== MTERF3 (Mitochondrial transcription termination factor 3) in Chlorocebus sabaeus ==

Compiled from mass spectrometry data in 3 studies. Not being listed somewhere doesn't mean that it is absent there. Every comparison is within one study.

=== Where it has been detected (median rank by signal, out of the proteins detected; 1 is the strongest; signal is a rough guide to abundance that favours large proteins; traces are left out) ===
• Vero E6 cells (Chlorocebus sabaeus with Severe acute respiratory syndrome coronavirus 2) [rank 1900 of 5200 (2 studies, 1700 to 2200)]
• Vero E6 cells [rank 2000 of 5100 (2 studies, 1300 to 2700)]
• COS-7 cells [rank 4000 of 7900 (1 study)]